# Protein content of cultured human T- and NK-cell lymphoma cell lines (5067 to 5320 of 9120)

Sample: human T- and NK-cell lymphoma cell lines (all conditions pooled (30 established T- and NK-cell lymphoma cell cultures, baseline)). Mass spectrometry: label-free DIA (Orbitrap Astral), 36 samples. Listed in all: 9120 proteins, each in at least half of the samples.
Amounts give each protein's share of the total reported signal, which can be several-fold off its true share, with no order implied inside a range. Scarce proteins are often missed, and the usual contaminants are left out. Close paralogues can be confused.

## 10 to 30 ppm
ATP-binding cassette sub-family D member 3 (ABCD3); Lysophosphatidylserine lipase ABHD12 (ABHD12); Phosphatidylserine lipase ABHD16A (ABHD16A); 1-acylglycerol-3-phosphate O-acyltransferase ABHD5 (ABHD5); Arf-GAP with coiled-coil, ANK repeat and PH domain-containing protein 3 (ACAP3); Disintegrin and metalloproteinase domain-containing protein 17 (ADAM17); Protein argonaute-3 (AGO3); 1-acyl-sn-glycerol-3-phosphate acyltransferase gamma (AGPAT3); Aryl hydrocarbon receptor (AHR); A-kinase anchor protein 13 (AKAP13); Delta-aminolevulinic acid dehydratase (ALAD); Dolichyl pyrophosphate Glc1Man9GlcNAc2 alpha-1,3-glucosyltransferase (ALG8); Alpha-ketoglutarate-dependent dioxygenase alkB homolog 7, mitochondrial (ALKBH7).
Anaphase-promoting complex subunit 13 (ANAPC13); Protein angel homolog 2 (ANGEL2); Ankyrin repeat domain-containing protein 27 (ANKRD27); AP-4 complex subunit mu-1 (AP4M1); DNA dC->dU-editing enzyme APOBEC-3G (APOBEC3G); Apolipoprotein L3 (APOL3); Rho GTPase-activating protein 11A (ARHGAP11A); Rho GTPase-activating protein 29 (ARHGAP29); Rho GTPase-activating protein 5 (ARHGAP5); Armadillo repeat-containing X-linked protein 3 (ARMCX3); Aryl hydrocarbon receptor nuclear translocator (ARNT); Putative Polycomb group protein ASXL2 (ASXL2); Ubiquitin-like protein ATG12 (ATG12).
ATP synthase F(0) complex subunit j, mitochondrial (ATP5MJ); V-type proton ATPase 116 kDa subunit a 2 (ATP6V0A2); ATR-interacting protein (ATRIP); Galactosylgalactosylxylosylprotein 3-beta-glucuronosyltransferase 3 (B3GAT3); Beta-1,4-galactosyltransferase 6 (B4GALT6); Ubiquitin carboxyl-terminal hydrolase BAP1 (BAP1); Basic leucine zipper transcriptional factor ATF-like (BATF); Bromodomain adjacent to zinc finger domain protein 2A (BAZ2A); BCAS3 microtubule associated cell migration factor (BCAS3); Bcl-2-like protein 1 (BCL2L1); Baculoviral IAP repeat-containing protein 2 (BIRC2); Baculoviral IAP repeat-containing protein 3 (BIRC3); BCL2/adenovirus E1B 19 kDa protein-interacting protein 2 (BNIP2).
BLOC-1-related complex subunit 8 (BORCS8); Breast cancer metastasis-suppressor 1 (BRMS1); BTB/POZ domain-containing protein 1 (BTBD1); Glycoprotein-N-acetylgalactosamine 3-beta-galactosyltransferase 1 (C1GALT1); Uncharacterized protein C6orf47 (C6orf47); Calcium/calmodulin-dependent protein kinase kinase 2 (CAMKK2); Capping protein, Arp2/3 and myosin-I linker protein 2 (CARMIL2); Chromobox protein homolog 2 (CBX2); Coiled-coil domain-containing protein 71L (CCDC71L); C-C motif chemokine 17 (CCL17); Centriolar coiled-coil protein of 110 kDa (CCP110); Cytidine and dCMP deaminase domain-containing protein 1 (CDADC1); Cell division cycle-associated protein 2 (CDCA2).
Cell division cycle-associated protein 3 (CDCA3); CDK5 regulatory subunit-associated protein 2 (CDK5RAP2); Centromere protein M (CENPM); MICOS complex subunit MIC19 (CHCHD3); Rab proteins geranylgeranyltransferase component A 1 (CHM); Corepressor interacting with RBPJ 1 (CIR1); Dual specificity protein kinase CLK2 (CLK2); Ubiquinone biosynthesis O-methyltransferase, mitochondrial (COQ3); Copine-8 (CPNE8); DNA-directed RNA polymerase III subunit RPC9 (CRCP); Protein CREG1 (CREG1); Rootletin (CROCC); Transcriptional repressor CTCF (CTCF).
Collagen triple helix repeat-containing protein 1 (CTHRC1); CWF19-like protein 2 (CWF19L2); Death-associated protein kinase 3 (DAPK3); Peroxisomal 2,4-dienoyl-CoA reductase [(3E)-enoyl-CoA-producing] (DECR2); Sphingolipid delta(4)-desaturase DES1 (DEGS1); DENN domain-containing protein 4B (DENND4B); Probable ATP-dependent RNA helicase DHX34 (DHX34); Divergent protein kinase domain 2A (DIPK2A); DnaJ homolog subfamily B member 2 (DNAJB2); Dedicator of cytokinesis protein 11 (DOCK11); Dedicator of cytokinesis protein 7 (DOCK7); Dipeptidyl peptidase 8 (DPP8); Segment polarity protein dishevelled homolog DVL-2 (DVL2).
Transcription factor E2F1 (E2F1); ER degradation-enhancing alpha-mannosidase-like protein 1 (EDEM1); Elongation factor 1-alpha 2 (EEF1A2); Protein-lysine N-methyltransferase EEF2KMT (EEF2KMT); ETS-related transcription factor Elf-1 (ELF1); RNA polymerase II elongation factor ELL2 (ELL2); ER membrane protein complex subunit 6 (EMC6); Echinoderm microtubule-associated protein-like 1 (EML1); BRCA2-interacting transcriptional repressor EMSY (EMSY); Histone acetyltransferase p300 (EP300); EPM2A-interacting protein 1 (EPM2AIP1); Exonuclease 1 (EXO1); Tumor necrosis factor receptor superfamily member 6 (FAS).
F-box only protein 33 (FBXO33); Protein FMC1 homolog (FMC1); Fos-related antigen 2 (FOSL2); Fibronectin type III and SPRY domain-containing protein 1 (FSD1); FYVE and coiled-coil domain-containing protein 1 (FYCO1); Guanylate-binding protein 3 (GBP3); GRB10-interacting GYF protein 1 (GIGYF1); Glycine dehydrogenase (decarboxylating), mitochondrial (GLDC); GrpE protein homolog 2, mitochondrial (GRPEL2); Genetic suppressor element 1 (GSE1); Protein deacetylase HDAC6 (HDAC6); Probable E3 ubiquitin-protein ligase HERC1 (HERC1); Biotin--protein ligase (HLCS).
Interferon-induced protein with tetratricopeptide repeats 5 (IFIT5); Protein ILRUN (ILRUN); Inhibitor of growth protein 3 (ING3); Inositol hexakisphosphate kinase 1 (IP6K1); Importin-13 (IPO13); Bifunctional peptidase and arginyl-hydroxylase JMJD5 (KDM8); Kinesin-like protein KIF18B (KIF18B); Kinesin-like protein KIF1A (KIF1A); Kinesin-like protein KIF20B (KIF20B); Histone-lysine N-methyltransferase 2B (KMT2B); Ragulator complex protein LAMTOR2 (LAMTOR2); Lipoyl synthase, mitochondrial (LIAS); Lysophospholipid acyltransferase LPCAT4 (LPCAT4).
Tyrosine-protein kinase Lyn (LYN); Repressor of RNA polymerase III transcription MAF1 homolog (MAF1); Mannosyl-oligosaccharide 1,2-alpha-mannosidase IB (MAN1A2); Microtubule-associated protein 1A (MAP1A); Mitogen-activated protein kinase kinase kinase 2 (MAP3K2); Microtubule-associated protein RP/EB family member 3 (MAPRE3); Serine/threonine-protein kinase greatwall (MASTL); MAU2 chromatid cohesion factor homolog (MAU2); Mucolipin-1 (MCOLN1); MAPK regulated corepressor interacting protein 2 (MCRIP2); tRNA N(3)-cytidine methyltransferase METTL8, mitochondrial (METTL8); Mitochondrial fission factor (MFF); Alpha-1,3-mannosyl-glycoprotein 2-beta-N-acetylglucosaminyltransferase (MGAT1).
Protein Mis18-alpha (MIS18A); Cyanocobalamin reductase / alkylcobalamin dealkylase (MMACHC); Cobalamin trafficking protein CblD (MMADHC); MOB kinase activator 3A (MOB3A); Adenylyltransferase and sulfurtransferase MOCS3 (MOCS3); 55 kDa erythrocyte membrane protein (MPP1); Large ribosomal subunit protein mL42 (MRPL42); Myocardin-related transcription factor A (MRTFA); Mitochondrial ribosome-associated GTPase 2 (MTG2); Methylenetetrahydrofolate reductase (NADPH) (MTHFR); Myotubularin-related protein 12 (MTMR12); Myotubularin-related protein 9 (MTMR9); Mitochondrial transcription rescue factor 1 (MTRES1).
Transcriptional activator Myb (MYB); Unconventional myosin-VI (MYO6); NEDD4-binding protein 2 (N4BP2); Alpha-N-acetylglucosaminidase (NAGLU); Next to BRCA1 gene 1 protein (NBR1); Nuclear receptor coactivator 1 (NCOA1); Nuclear receptor coactivator 2 (NCOA2); Nuclear receptor coactivator 6 (NCOA6); NADH dehydrogenase [ubiquinone] 1 alpha subcomplex assembly factor 2 (NDUFAF2); NADH dehydrogenase [ubiquinone] 1 beta subcomplex subunit 10 (NDUFB10); NADH dehydrogenase [ubiquinone] 1 beta subcomplex subunit 9 (NDUFB9); NADH dehydrogenase [ubiquinone] iron-sulfur protein 8, mitochondrial (NDUFS8); Nuclear factor of activated T-cells, cytoplasmic 2 (NFATC2).
NF-kappa-B inhibitor-interacting Ras-like protein 2 (NKIRAS2); Nicotinamide riboside kinase 1 (NMRK1); Neurogenic locus notch homolog protein 1 (NOTCH1); Neurogenic locus notch homolog protein 2 (NOTCH2); GATOR1 complex protein NPRL3 (NPRL3); Kinetochore-associated protein NSL1 homolog (NSL1); Numb-like protein (NUMBL); tRNA N6-adenosine threonylcarbamoyltransferase, mitochondrial (OSGEPL1); ATPase PAAT (PAAT); Palmdelphin (PALMD); PAX-interacting protein 1 (PAXIP1); Polycomb group RING finger protein 1 (PCGF1); Myomegalin (PDE4DIP).
PHD finger protein 20-like protein 1 (PHF20L1); PH domain leucine-rich repeat-containing protein phosphatase 2 (PHLPP2); Phosphatidylinositol 4-kinase type 2-beta (PI4K2B); E3 SUMO-protein ligase PIAS1 (PIAS1); GPI-anchor transamidase component PIGS (PIGS); Phosphatidylinositol 4-phosphate 3-kinase C2 domain-containing subunit alpha (PIK3C2A); Cytoplasmic phosphatidylinositol transfer protein 1 (PITPNC1); Liprin-beta-1 (PPFIBP1); E3 ubiquitin-protein ligase PPP1R11 (PPP1R11); Protein phosphatase 1 regulatory subunit 12C (PPP1R12C); Phosphatidylinositol 3,4,5-trisphosphate-dependent Rac exchanger 1 protein (PREX1); Serine/threonine-protein kinase D2 (PRKD2); Pentatricopeptide repeat-containing protein 2, mitochondrial (PTCD2).
Tyrosine-protein phosphatase non-receptor type 12 (PTPN12); Tyrosine-protein phosphatase non-receptor type 18 (PTPN18); Tyrosine-protein phosphatase non-receptor type 22 (PTPN22); Pituitary tumor-transforming gene 1 protein-interacting protein (PTTG1IP); Sulfhydryl oxidase 2 (QSOX2); Ras-related protein Rab-28 (RAB28); Ras-related protein Rab-2B (RAB2B); Ras-related protein Rab-32 (RAB32); Ras-related protein Rab-4B (RAB4B); Rap guanine nucleotide exchange factor 2 (RAPGEF2); Retinol dehydrogenase 14 (RDH14); RAB11-binding protein RELCH (RELCH); Antiviral innate immune response receptor RIG-I (RIGI).
RILP-like protein 2 (RILPL2); Ras and Rab interactor-like protein (RINL); E3 ubiquitin-protein ligase RNF149 (RNF149); Putative ribosomal protein uL10-like (RPLP0P6); Ribosomal protein S6 kinase alpha-4 (RPS6KA4); DNA-binding protein SATB2 (SATB2); Scavenger receptor class B member 1 (SCARB1); Vesicle transport protein SFT2C (SFT2D3); SH3 and PX domain-containing protein 2B (SH3PXD2B); Shiftless antiviral inhibitor of ribosomal frameshifting protein (SHFL); E3 ubiquitin-protein ligase SHPRH (SHPRH); Reduced folate transporter (SLC19A1); Mothers against decapentaplegic homolog 1 (SMAD1).
Smoothelin (SMTN); Sorting nexin-4 (SNX4); Son of sevenless homolog 2 (SOS2); Cytospin-A (SPECC1L); Serglycin (SRGN); Cohesin subunit SA-1 (STAG1); Syntaxin-16 (STX16); Surfeit locus protein 6 (SURF6); Synaptojanin-1 (SYNJ1); Synaptotagmin-11 (SYT11); Transport and Golgi organization protein 6 homolog (TANGO6); T-box transcription factor T (TBXT); Tubulin epsilon and delta complex protein 1 (TEDC1).
Threonine synthase-like 1 (THNSL1); Transmembrane emp24 domain-containing protein 3 (TMED3); Transmembrane protein 205 (TMEM205); Transmembrane protein 230 (TMEM230); TRAF2 and NCK-interacting protein kinase (TNIK); 182 kDa tankyrase-1-binding protein (TNKS1BP1); Trinucleotide repeat-containing gene 6A protein (TNRC6A); Trinucleotide repeat-containing gene 6C protein (TNRC6C); Tropomyosin alpha-1 chain (TPM1); Zinc finger protein RFP (TRIM27); Tripartite motif-containing protein 3 (TRIM3); E3 ubiquitin-protein ligase TRIM32 (TRIM32); E3 ubiquitin-protein ligase TRIM38 (TRIM38).
Thyroid receptor-interacting protein 6 (TRIP6); tRNA (adenine(58)-N(1))-methyltransferase, mitochondrial (TRMT61B); Tumor suppressor candidate 2 (TUSC2); Terminal uridylyltransferase 4 (TUT4); tRNA wybutosine-synthesizing protein 5 (TYW5); Vesicle transport protein USE1 (USE1); Upstream stimulatory factor 1 (USF1); Utrophin (UTRN); Vesicle-associated membrane protein 2 (VAMP2); WD repeat-containing protein 13 (WDR13); WD repeat-containing protein 46 (WDR46); WD repeat-containing protein 7 (WDR7); YY1-associated factor 2 (YAF2).
Protein yippee-like 5 (YPEL5); Zinc finger CCHC domain-containing protein 2 (ZCCHC2); Zinc finger MIZ domain-containing protein 2 (ZMIZ2); Zinc finger protein 574 (ZNF574); Zinc finger protein 579 (ZNF579); Zinc finger protein 654 (ZNF654); Zinc finger protein 800 (ZNF800).